## Amino acids and biogenic amines in serum of Apc Min/+ mice fed standard chow

Apc Min/+ mice carry a truncating mutation in the Apc tumour suppressor gene and spontaneously develop many intestinal adenomas, which makes them a common model of inherited colorectal cancer. Female mice were kept for 8 weeks on a purified AIN76 chow with no meat added, as the control arm of a dietary meat study. Serum was taken by cardiac puncture after a 12-hour fast and measured with a targeted kit covering amino acids, biogenic amines and related small molecules.

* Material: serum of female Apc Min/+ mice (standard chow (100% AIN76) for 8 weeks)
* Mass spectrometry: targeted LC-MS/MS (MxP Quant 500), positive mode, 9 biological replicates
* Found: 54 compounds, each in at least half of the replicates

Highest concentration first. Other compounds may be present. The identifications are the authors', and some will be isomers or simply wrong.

rank,name
1,Alanine
2,Glutamine
3,Lysine
4,Threonine
5,Valine
6,Glycine
7,Proline
8,Leucine
9,Serine
10,Methionine
11,Isoleucine
12,Tyrosine
13,Arginine
14,Ornithine
15,Tryptophan
16,Phenylalanine
17,Glutamic acid
18,Citrulline
19,Histidine
20,Asparagine
21,Betaine
22,Cysteine
23,2-Aminoadipic acid
24,Methionine sulfoxide
25,Creatinine
26,Aspartic acid
27,2-Aminobutyric acid
28,trans-4-Hydroxyproline
29,Homocysteine
30,Sarcosine
31,TMAO
32,1-Methylhistidine
33,Spermidine
34,beta-Alanine
35,Phenylacetylglutamine
36,Putrescine
37,3-Methylhistidine
38,Prolinebetaine
39,ADMA
40,Kynurenine
41,Histamine
42,Homoarginine
43,Cystine
44,Anserine
45,GABA
46,Spermine
47,DOPA
48,Carnosine
49,SDMA
50,5-Aminovaleric acid
51,Trigonelline
52,Dopamine
53,Tryptophan betaine
54,4-Hydroxyproline

Alanine, glutamine, lysine and the other free amino acids make up most of it, as expected for fasted mouse serum.